Title: Bacillus subtilis ykuR, N-acetyldiaminopimelate deacetylase [O34916]

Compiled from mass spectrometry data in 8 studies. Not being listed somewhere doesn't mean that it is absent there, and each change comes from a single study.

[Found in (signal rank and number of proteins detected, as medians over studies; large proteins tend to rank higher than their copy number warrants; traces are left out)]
- pellicle biofilm — rank 600 of 2500 (1 study)
- spores and germinating cells — rank 710 of 1500 (1 study)
- cultured cells — rank 820 of 1700 (6 studies, 590 to 890)